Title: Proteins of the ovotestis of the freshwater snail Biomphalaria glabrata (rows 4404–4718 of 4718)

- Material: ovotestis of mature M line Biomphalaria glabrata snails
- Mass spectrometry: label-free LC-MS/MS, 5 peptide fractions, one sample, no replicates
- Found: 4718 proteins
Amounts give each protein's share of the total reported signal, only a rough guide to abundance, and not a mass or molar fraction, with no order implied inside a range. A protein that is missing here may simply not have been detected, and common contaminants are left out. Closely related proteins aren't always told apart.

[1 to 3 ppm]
- 106050111 Phosphoglycerate kinase
- 106050231 Uncharacterized protein
- 106050427 Uncharacterized protein
- 106050513 A_deaminase_N domain-containing protein
- 106050517 FAST kinase leucine-rich domain-containing protein
- 106050625 Nudix hydrolase domain-containing protein
- 106051197 non-specific serine/threonine protein kinase
- 106051438 DRBM domain-containing protein
- 106051515 DDB1- and CUL4-associated factor 13
- 106051570 WD repeat-containing protein 34
- 106051658 RRM domain-containing protein
- 106051779 Peptidylglycine monooxygenase
- 106052004 Uncharacterized protein
- 106052164 UDENN domain-containing protein
- 106052179 Cytochrome P450
- 106052533 DUF4097 domain-containing protein
- 106052698 Protein kinase domain-containing protein
- 106052747 EGF-like domain-containing protein
- 106052797 M20_dimer domain-containing protein
- 106052858 Calcium-transporting ATPase type 2C member 1
- 106052965 SH2 domain-containing protein
- 106053065 MIB/HERC2 domain-containing protein
- 106053742 BBSome complex member BBS5
- 106054039 Ubiquitin-like domain-containing protein
- 106054137 Macrophage-expressed gene 1 protein
- 106054233 DDE_Tnp_1_7 domain-containing protein
- 106054349 Uncharacterized protein
- 106054351 Diablo homolog, mitochondrial
- 106054488 Glyco_hydro_65m domain-containing protein
- 106054575 CUB domain-containing protein
- 106054820 RUN domain-containing protein
- 106054929 Metalloendopeptidase
- 106055026 GST C-terminal domain-containing protein
- 106055081 VPS9 domain-containing protein
- 106055410 Xanthine dehydrogenase
- 106055592 Rab-GAP TBC domain-containing protein
- 106055745 Uncharacterized protein
- 106055821 Uncharacterized protein LOC106055821
- 106055901 CRAL-TRIO domain-containing protein
- 106056097 F-box/LRR-repeat protein 15-like leucin rich repeat domain-containing protein
- 106056148 HEAT repeat-containing protein 6
- 106056181 2-methoxy-6-polyprenyl-1,4-benzoquinol methylase, mitochondrial
- 106056201 [histone H3]-dimethyl-L-lysine(36) demethylase
- 106056322 SEC7 domain-containing protein
- 106056326 Dynein regulatory complex protein 1
- 106056342 V-SNARE coiled-coil homology domain-containing protein
- 106056415 Uncharacterized protein
- 106056470 WD_REPEATS_REGION domain-containing protein
- 106056630 FHF complex subunit HOOK-interacting protein C-terminal domain-containing protein
- 106056760 GOST seven transmembrane domain-containing protein
- 106056827 SMK-1 domain-containing protein
- 106056890 FAD-binding PCMH-type domain-containing protein
- 106056892 AAA domain-containing protein
- 106057249 Ketimine reductase mu-crystallin
- 106057324 ATP-dependent helicase ATRX
- 106057336 Target of rapamycin complex subunit LST8
- 106057338 Replication factor C subunit 3
- 106057552 Glutathione gamma-glutamylcysteinyltransferase
- 106057880 Uncharacterized protein
- 106057972 Cadherin domain-containing protein
- 106058068 zf-CCHH domain-containing protein
- 106058561 BRICHOS domain-containing protein
- 106059345 Death domain-containing protein
- 106059692 Serine/threonine-protein kinase RIO1
- 106059708 Leprecan-like alpha-helical domain-containing protein
- 106059738 A to I editase domain-containing protein
- 106059989 HYDIN/VesB/CFA65-like Ig-like domain-containing protein
- 106059997 Cytochrome P450
- 106060104 Uncharacterized protein
- 106060135 Uncharacterized protein
- 106060207 Alpha-amylase
- 106060661 GMP_PDE_delta domain-containing protein
- 106060798 Uncharacterized protein
- 106060907 Uncharacterized protein
- 106061086 Glucosidase 2 subunit beta
- 106061094 Tudor domain-containing protein
- 106061247 Mitochondrial DNA polymerase catalytic subunit
- 106061448 Cadherin domain-containing protein
- 106061533 PPM-type phosphatase domain-containing protein
- 106061551 BTB domain-containing protein
- 106061620 Cytochrome P450
- 106061665 Squalene monooxygenase
- 106062489 PPIase cyclophilin-type domain-containing protein
- 106062500 EGF-like domain-containing protein
- 106062591 C2H2-type domain-containing protein
- 106062664 tRNA-synt_1c domain-containing protein
- 106062713 Uncharacterized protein
- 106062891 Carboxylic ester hydrolase
- 106062991 FGGY carbohydrate kinase domain-containing protein
- 106063283 Tryptophan synthase beta chain-like PALP domain-containing protein
- 106063344 DUF1716 domain-containing protein
- 106063510 Cap-specific mRNA (nucleoside-2-O-)-methyltransferase 2
- 106063537 SAM domain-containing protein
- 106063681 Deoxyhypusine hydroxylase
- 106063712 DUF547 domain-containing protein
- 106063935 Eukaryotic translation initiation factor 1A domain-containing protein
- 106064080 NADH dehydrogenase [ubiquinone] 1 alpha subcomplex assembly factor 2
- 106064256 MORN repeat-containing protein 3
- 106064264 Peptidase_M1 domain-containing protein
- 106064306 Mitochondrial Rho GTPase 2
- 106064498 Nudix hydrolase domain-containing protein
- 106064750 Uncharacterized protein
- 106064792 Uncharacterized protein
- 106064902 Sodium/potassium-transporting ATPase subunit beta-1-like
- 106064999 CXXC motif containing zinc binding protein-like isoform X1
- 106065164 Haloacid dehalogenase-like hydrolase domain-containing protein 3
- 106065416 Uncharacterized protein
- 106065562 FAS1 domain-containing protein
- 106065753 Dynein heavy chain C-terminal domain-containing protein
- 106065846 UBR-type domain-containing protein
- 106066010 PX domain-containing protein
- 106066212 CLP1_P domain-containing protein
- 106066216 DUF4821 domain-containing protein
- 106066440 HECT-type E3 ubiquitin transferase
- 106066681 Uncharacterized protein
- 106066803 Sperm-associated antigen 17
- 106066882 MFS domain-containing protein
- 106067156 WW domain-containing oxidoreductase
- 106067298 PNT domain-containing protein
- 106067405 FYVE-type domain-containing protein
- 106067492 Uncharacterized protein
- 106067831 G8 domain-containing protein
- 106067886 BRCA1-associated protein
- 106068000 1-phosphatidylinositol 4-kinase
- 106068018 BPL/LPL catalytic domain-containing protein
- 106068177 Uncharacterized protein
- 106068262 TIR domain-containing protein
- 106068715 Protein kinase domain-containing protein
- 106068941 Sulfatase-modifying factor enzyme domain-containing protein
- 106068956 Diphthine methyl ester synthase
- 106069097 DNA-directed RNA polymerase subunit
- 106069267 Uncharacterized protein
- 106069411 Uncharacterized protein
- 106069807 Aminopeptidase
- 106069936 MAGUK p55 subfamily member 5
- 106070391 C-mannosyltransferase DPY19L1
- 106070474 Cleavage and polyadenylation specificity factor subunit 2
- 106070516 Mini-chromosome maintenance complex-binding protein
- 106070522 Glomulin
- 106070838 DNA topoisomerase I
- 106070969 ADP-ribosylation factor-like protein 15
- 106070996 Protein kinase domain-containing protein
- 106071057 Radial spoke head 14 homolog
- 106071145 DH domain-containing protein
- 106071156 FYVE-type domain-containing protein
- 106071952 Dynein heavy chain AAA module D4 domain-containing protein
- 106071980 TFR_dimer domain-containing protein
- 106072557 Sld5 domain-containing protein
- 106072735 Endoglucanase
- 106072781 ABC-type glutathione-S-conjugate transporter
- 106072886 Delta(24)-sterol reductase
- 106072926 Ig-like domain-containing protein
- 106073200 PlsC domain-containing protein
- 106073216 C1q domain-containing protein
- 106073253 PseudoU_synth_1 domain-containing protein
- 106073323 Sec1 family domain-containing protein 2
- 106073454 PH domain-containing protein
- 106073684 Conserved oligomeric Golgi complex subunit 6
- 106073743 Uncharacterized protein
- 106073764 Elongation factor Tu, mitochondrial
- 106074065 tRNA (guanine-N(7)-)-methyltransferase
- 106074077 PPPDE domain-containing protein
- 106074081 BTB domain-containing protein
- 106074089 ATP-binding cassette sub-family G member 2
- 106074106 Forkhead box protein K1-like
- 106074210 DH domain-containing protein
- 106074395 AAA_9 domain-containing protein
- 106074531 Far11/STRP C-terminal domain-containing protein
- 106074690 GMC_OxRdtase_N domain-containing protein
- 106074801 Uncharacterized protein
- 106074854 Ceramide transfer protein-like
- 106074929 Huntingtin
- 106074938 RING-type domain-containing protein
- 106074992 Uncharacterized protein
- 106075096 Atriopeptidase
- 106075171 SERPIN domain-containing protein
- 106075186 EGF-like domain-containing protein
- 106075194 Transmembrane protein 209
- 106075655 Thioredoxin-like protein
- 106075970 B box-type domain-containing protein
- 106075971 Son of sevenless homolog 2-like isoform X1
- 106076135 Uncharacterized protein
- 106076483 Ras-related protein Rab-33
- 106076649 USP domain-containing protein
- 106076948 DDHD domain-containing protein
- 106077057 WD_REPEATS_REGION domain-containing protein
- 106077169 DUF155 domain-containing protein
- 106077615 2OG-FeII_Oxy_2 domain-containing protein
- 106077919 non-specific serine/threonine protein kinase
- 106077928 ubiquitinyl hydrolase 1
- 106078110 Uncharacterized protein
- 106078178 Biotin-protein ligase N-terminal domain-containing protein
- 106078183 Endoglucanase
- 106078509 tRNA wybutosine-synthesizing protein 4
- 106078867 Oxysterol-binding protein
- 106078997 Helicase ATP-binding domain-containing protein
- 106079105 Groucho/TLE N-terminal Q-rich domain-containing protein
- 106079110 Cullin domain-containing protein
- 106079198 C2H2-type domain-containing protein
- 106079256 t-SNARE coiled-coil homology domain-containing protein
- 106079292 Rho GTPase-activating protein 39
- 106079329 DUS-like FMN-binding domain-containing protein
- 106079405 Tr-type G domain-containing protein
- 106079727 GPI ethanolamine phosphate transferase 3
- 106079924 Rab-GAP TBC domain-containing protein
- 106080015 Phosphatidylinositol transfer protein N-terminal domain-containing protein
- 106080077 Prominin-like protein
- A0A182YTR7 Superoxide dismutase copper/zinc binding domain-containing protein
- A0A182YTT8 Uncharacterized protein
- A0A182Z143 Uncharacterized protein
- A0A182ZG88 Serine/threonine-protein phosphatase
- A0A2C9JCU7 Regulator of nonsense transcripts 2
- A0A2C9JCX1 Uncharacterized protein
- A0A2C9JD72 ABC transporter domain-containing protein
- A0A2C9JEG9 Beta_elim_lyase domain-containing protein
- A0A2C9JEV6 Methionine synthase
- A0A2C9JG22 PH domain-containing protein
- A0A2C9JGU8 RNA helicase
- A0A2C9JGW5 U2A'/phosphoprotein 32 family A C-terminal domain-containing protein
- A0A2C9JIM7 HSF_DOMAIN domain-containing protein
- A0A2C9JJN7 JmjC domain-containing protein
- A0A2C9JK04 Tyrosine-protein phosphatase non-receptor type 9
- A0A2C9JK25 Tyrosine-protein phosphatase non-receptor type 23
- A0A2C9JK94 Anoctamin
- A0A2C9JLY8 Protein phosphatase 1 regulatory subunit 42-like isoform X3
- A0A2C9JM20 SH3 domain-containing protein
- A0A2C9JMH3 U1-type domain-containing protein
- A0A2C9JMS4 Kazal-like domain-containing protein
- A0A2C9JN21 Latrophilin Cirl
- A0A2C9JP66 UBA domain-containing protein
- A0A2C9JPA8 CCR4-NOT transcription complex subunit 4
- A0A2C9JRW7 Thioredoxin domain-containing protein
- A0A2C9JSP3 Non-specific serine/threonine protein kinase
- A0A2C9JTS8 DNA-binding protein SATB
- A0A2C9JXQ8 FH2 domain-containing protein
- A0A2C9K0Z4 RNA_pol_L_2 domain-containing protein
- A0A2C9K1J3 Peptidase_M13 domain-containing protein
- A0A2C9K2A2 Methyltransferase type 12 domain-containing protein
- A0A2C9K2Q4 TPR_REGION domain-containing protein
- A0A2C9K4R4 Cilia- and flagella-associated protein 69 ARM repeats domain-containing protein
- A0A2C9K8J5 DH domain-containing protein
- A0A2C9K8R2 SAM domain-containing protein
- A0A2C9K8R7 Mitochondrial fission factor
- A0A2C9K9N5 RNA cytidine acetyltransferase
- A0A2C9KA36 Unconventional myosin-IXb
- A0A2C9KED1 Heat shock 70 kDa protein 12A
- A0A2C9KH35 Methyltranfer_dom domain-containing protein
- A0A2C9KJ77 Uncharacterized protein
- A0A2C9KNI3 Cytochrome P450
- A0A2C9KQ37 Alpha-2-macroglobulin domain-containing protein
- A0A2C9KQT3 UBZ1-type domain-containing protein
- A0A2C9KQW8 Uncharacterized protein
- A0A2C9KRH1 Tyrosine-protein kinase ephrin type A/B receptor-like domain-containing protein
- A0A2C9KRS9 Uncharacterized protein LOC106056403 isoform X2
- A0A2C9KSZ7 HCLS1-associated protein X-1
- A0A2C9KTH3 NAD(+) kinase
- A0A2C9KUR0 Protein kinase domain-containing protein
- A0A2C9KY09 NUDE_C domain-containing protein
- A0A2C9KZL6 CID domain-containing protein
- A0A2C9L1S5 Tyrosine-protein phosphatase domain-containing protein
- A0A2C9L2H9 TRAPPC10/Trs130 N-terminal domain-containing protein
- A0A2C9L309 Amidase domain-containing protein
- A0A2C9L3F3 Selenoprotein O
- A0A2C9L4E7 BTB domain-containing protein
- A0A2C9L9P4 Cnn_1N domain-containing protein
- A0A2C9LBG8 Mesoderm induction early response protein 1
- A0A2C9LBW1 Uncharacterized protein
- A0A2C9LE46 Apple domain-containing protein
- A0A2C9LEB1 Uncharacterized protein
- A0A2C9LED1 Protein-S-isoprenylcysteine O-methyltransferase
- A0A2C9LEZ0 Uncharacterized protein
- A0A2C9LHR9 Methyltransf_11 domain-containing protein
- A0A2C9LI11 CW-type domain-containing protein
- A0A2C9LJG9 tRNA-synt_1d domain-containing protein
- A0A2C9LKS7 BACK domain-containing protein
- A0A2C9LL28 Ras-associating domain-containing protein
- A0A2C9LRJ2 Receptor expression-enhancing protein
- A0A2C9LU60 Coiled-coil domain-containing protein 25
- A0A2C9LUV9 Charged multivesicular body protein 6-A-like
- A0A2C9LZ16 Arf-GAP with Rho-GAP domain, ANK repeat and PH domain-containing protein 1
- A0A2C9LZV2 LysM domain-containing protein
- A0A2C9M4Z7 Ciliary-associated calcium-binding coiled-coil protein 1-like isoform X2
- A0A2C9M660 H_lectin domain-containing protein
- A0A2C9MAT1 EF-hand domain-containing protein

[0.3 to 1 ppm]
- 106050304 Exocyst complex component 8
- 106050384 Dynein heavy chain coiled coil stalk domain-containing protein
- 106053165 RRM domain-containing protein
- 106054176 SH3 domain-containing protein
- 106054481 Tectonin beta-propeller repeat-containing protein 2-like
- 106054599 Cactin
- 106056961 TPR_REGION domain-containing protein
- 106059943 Peptidase M12B domain-containing protein
- 106060934 Protein-lysine N-methyltransferase SMYD4
- 106066895 PA domain-containing protein
- 106068052 Nuclear receptor corepressor 1
- 106068818 40-kDa huntingtin-associated protein-like
- 106069039 RRM domain-containing protein
- 106071375 Alpha-amylase
- 106071870 ANK_REP_REGION domain-containing protein
- 106072353 Thioredoxin domain-containing protein
- 106072826 Major facilitator superfamily (MFS) profile domain-containing protein
- 106075141 Protein BCCIP homolog
- 106078394 CRAL-TRIO domain-containing protein
- 106078894 Very low-density lipoprotein receptor
- 106080298 Cytochrome P450
- A0A2C9JJ21 Protein kinase domain-containing protein
- A0A2C9JNJ1 Probable tRNA(His) guanylyltransferase
- A0A2C9JRD4 INTS8 TPR repeats domain-containing protein
- A0A2C9JRU4 RGS domain-containing protein
- A0A2C9K1Z3 Zinc finger CCCH domain-containing protein 10-like isoform X3
- A0A2C9K6E4 Protein kinase domain-containing protein
- A0A2C9KXZ6 Tubulin_C domain-containing protein
- A0A2C9L6M6 Cytochrome c oxidase assembly factor 7 homolog
- A0A2C9LTU6 CSC1-like protein 2 isoform X3
- A0A2C9M6S8 Rab-GAP TBC domain-containing protein